**Glycine max GLYMA_17G053200 – RNA helicase [A0A0R4J5N3]**

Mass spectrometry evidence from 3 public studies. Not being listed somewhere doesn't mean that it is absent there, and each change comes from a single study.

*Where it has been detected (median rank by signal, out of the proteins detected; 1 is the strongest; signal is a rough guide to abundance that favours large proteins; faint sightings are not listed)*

• miso (microbial community with Glycine max) [#490 of 1200 (1 study)]
• tofu [#640 of 1300 (1 study)]
• tempeh (microbial community with Glycine max) [#590 of 1100 (1 study)]
• radicle [#1100 of 3100 (1 study)]
• root [#2900 of 5500 (1 study)]